# At4g01700 – Glycoside hydrolase family 19 catalytic domain-containing protein in Arabidopsis thaliana [AT4G01700]

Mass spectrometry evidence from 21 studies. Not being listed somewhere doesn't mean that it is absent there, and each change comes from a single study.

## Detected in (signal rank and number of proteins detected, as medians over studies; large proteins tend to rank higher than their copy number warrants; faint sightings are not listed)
leaf epidermis | rank 1900 of 3700 (1 study)
leaf epidermis (Arabidopsis thaliana with Fusarium graminearum) | rank 2000 of 3600 (1 study)
root | rank 2500 of 4700 (2 studies, 1900 to 3100)
whole plant | rank 2600 of 4800 (4 studies, 2000 to 2900)
seedling | rank 2700 of 5000 (5 studies, 1800 to 3400)

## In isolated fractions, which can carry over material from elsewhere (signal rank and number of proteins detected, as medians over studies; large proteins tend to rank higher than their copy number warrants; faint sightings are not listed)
rosette, apoplast | rank 97 of 820 (1 study)
root, plasma membrane | rank 720 of 4800 (1 study)
leaf, cell wall | rank 580 of 2300 (1 study)

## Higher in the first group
leaves of 28-day-old Arabidopsis thaliana plants | pNHP1 line vs wild type | 4.1× (n=3)
leaves of 28-day-old Arabidopsis thaliana plants | pNHP2 line vs wild type | 4.4× (n=3)
rosettes of Arabidopsis thaliana plants | rve4/6/8 mutant vs wild type, both at ZT12 | 5× (n=4)
seeds of Arabidopsis thaliana Col-0 | 48 h vs 26 h after imbibition | 4.6× (n=3)
seeds of Arabidopsis thaliana accession Col-0 | imbibed (48 h) vs after-ripened seeds, monosomal fraction | 49× (n=3)
seedlings of Arabidopsis thaliana Col-0 | 150 mM NaCl for 2 days vs untreated, in Col-0 | 3.7× (n=3)
12-day-old Arabidopsis thaliana seedlings | snap33-1 mutant vs wild type | 7.2× (n=3)
whole Arabidopsis thaliana plants | var1-1 mutant vs wild type, under cold stress at 12 °C | 3.4× (n=3)
Arabidopsis thaliana plants | carbon starvation vs control with carbon, in atg8 nine-gene mutant | 1.6× (n=4)

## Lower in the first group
seeds of Arabidopsis thaliana accession Cvi-0 vs seeds of Arabidopsis thaliana accession Col-0 | Cvi-0 vs Col-0, imbibed seeds, monosomal fraction | 10× (n=3)
whole seedlings of Arabidopsis thaliana Col-0 grown 3 days in the dark | 24 h white light vs 0 h (etiolated) | 1.7× (n=3)
whole seedlings of Arabidopsis thaliana Col-0 grown 3 days in the dark | 72 h white light vs 0 h (etiolated) | 2× (n=3)
whole seedlings of Arabidopsis thaliana Col-0 grown 3 days in the dark | 96 h white light vs 0 h (etiolated) | 2.5× (n=3)
Arabidopsis thaliana Col-0 plants | nitrogen starvation vs control with nitrogen | 1.5× (n=4)
Arabidopsis thaliana plants | nitrogen starvation vs control with nitrogen, in atg5 knockout | 1.7× (n=4)
Arabidopsis thaliana plants | carbon starvation vs control with carbon, in atg7 knockout | 1.8× (n=4)
Arabidopsis thaliana plants | nitrogen starvation vs control with nitrogen, in atg7 knockout | 1.5× (n=4)